## PF3D7_1134700 – DNA-directed RNA polymerase subunit beta, Plasmodium falciparum

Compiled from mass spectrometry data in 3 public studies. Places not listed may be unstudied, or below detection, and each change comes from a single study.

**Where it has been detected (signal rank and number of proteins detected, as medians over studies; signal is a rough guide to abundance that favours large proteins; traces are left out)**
  asexual blood stage (Plasmodium falciparum with Homo sapiens) — no. 1100 of 5900 (1 study)
  cultured cells — no. 1100 of 3500 (1 study)
  gametocytes — no. 2300 of 4300 (1 study)

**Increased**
  Plasmodium falciparum gametocytes in cultured human red blood cells; GD1 knockout vs wild type, day 3: 1.5x (n=5)
  Plasmodium falciparum gametocytes in cultured human red blood cells; GD1 knockout vs wild type, day 5: 1.6x (n=5)